== 60S ribosomal protein L21 (LOC100360604), Rattus norvegicus ==

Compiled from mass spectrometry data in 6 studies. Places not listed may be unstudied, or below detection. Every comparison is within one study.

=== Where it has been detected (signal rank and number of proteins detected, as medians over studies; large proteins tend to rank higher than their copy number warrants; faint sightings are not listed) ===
primary hepatocytes  #230 of 2200 (1 study)
R28 cells  #810 of 4200 (1 study)
medial amygdala  #1200 of 4500 (1 study)
neurointermediate lobe of pituitary  #2100 of 7800 (1 study)
hippocampus  #2600 of 5600 (1 study)

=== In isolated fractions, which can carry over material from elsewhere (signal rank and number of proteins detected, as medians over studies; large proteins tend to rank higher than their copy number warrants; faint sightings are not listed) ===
L6 myoblasts, membranes  #850 of 6200 (1 study)